# Periphilin 1 (Pphln1), Rattus norvegicus

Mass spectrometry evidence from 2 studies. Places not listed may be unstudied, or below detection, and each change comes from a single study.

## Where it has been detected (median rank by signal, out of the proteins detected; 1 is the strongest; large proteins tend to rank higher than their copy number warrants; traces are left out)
  heart primordium [rank 4600 of 7200 (1 study)]
  INS-1E cells [rank 6200 of 10000 (1 study)]

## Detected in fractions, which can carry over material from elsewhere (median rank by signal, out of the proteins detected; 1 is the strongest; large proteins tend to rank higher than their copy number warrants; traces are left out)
  INS-1E cells, nucleus [rank 2000 of 9300 (1 study)]

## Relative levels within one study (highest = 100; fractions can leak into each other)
  fractions of INS-1E cells: nucleus 100, whole 11, membranes 3

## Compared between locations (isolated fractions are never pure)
  nucleus vs total lysate [Rattus norvegicus INS-1E cells]: 9× higher (n=3)